Proteins co-purifying with HSP27 in human DU145 prostate cancer cells

HSP27 (encoded by HSPB1) is a small heat shock protein that acts as an ATP-independent chaperone and has been linked to prostate cancer progression and treatment resistance. Here HSP27 was immunoprecipitated with a polyclonal antibody from lysates of DU145 cells, an androgen-independent line used to model castration-resistant prostate cancer, which lacks androgen receptor expression. The comparison is against protein A beads incubated with the same lysate but no antibody, so enriched proteins are candidate direct or indirect HSP27 partners.

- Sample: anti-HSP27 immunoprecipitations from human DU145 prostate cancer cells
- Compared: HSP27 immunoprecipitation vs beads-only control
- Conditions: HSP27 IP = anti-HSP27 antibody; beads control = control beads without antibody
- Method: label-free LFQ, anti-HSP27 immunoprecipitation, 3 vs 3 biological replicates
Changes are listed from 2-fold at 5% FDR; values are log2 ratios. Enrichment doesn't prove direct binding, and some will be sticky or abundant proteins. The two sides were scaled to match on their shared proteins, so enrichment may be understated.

Of 1442 proteins compared, 8 were enriched.

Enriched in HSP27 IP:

| symbol | protein | log2 ratio | consistent replicates |
| --- | --- | --- | --- |
| HSPB1 | Heat shock protein beta-1 | +7.1 | 3/3 |
| SHMT1 | Serine hydroxymethyltransferase, cytosolic | +4.1 | 3/3 |
| ALDH1B1 | Aldehyde dehydrogenase X, mitochondrial | +3.6 | 3/3 |
| HOOK3 | Protein Hook homolog 3 | +3.6 | 3/3 |
| RFC5 | Replication factor C subunit 5 | +2.3 | 3/3 |

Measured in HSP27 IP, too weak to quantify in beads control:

| gene name | protein | replicates detected |
| --- | --- | --- |
| GOLGA1 | Golgin subfamily A member 1 | 3/3 |
| ICMT | Protein-S-isoprenylcysteine O-methyltransferase | 3/3 |
| FAM83H | Protein FAM83H | 3/3 |

HSP27 itself dominates the enrichment, as expected for the bait. The few other enriched proteins, such as cytosolic serine hydroxymethyltransferase, ALDH1B1 and the dynein adaptor HOOK3, are a short list, and co-purification does not show whether a binding is direct.